PF3D7_1001700 (Plasmodium RESA N-terminal domain-containing protein), Plasmodium falciparum

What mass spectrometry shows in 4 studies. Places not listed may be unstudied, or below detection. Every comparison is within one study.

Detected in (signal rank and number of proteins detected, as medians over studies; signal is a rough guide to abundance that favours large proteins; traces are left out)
cultured cells  no. 1600 of 3800 (2 studies, 1300 to 1900)
asexual blood stage (Plasmodium falciparum with Homo sapiens)  no. 2100 of 5900 (1 study)
gametocytes  no. 1800 of 4300 (1 study)
cultured cells (Plasmodium falciparum with Homo sapiens)  no. 1500 of 2600 (1 study)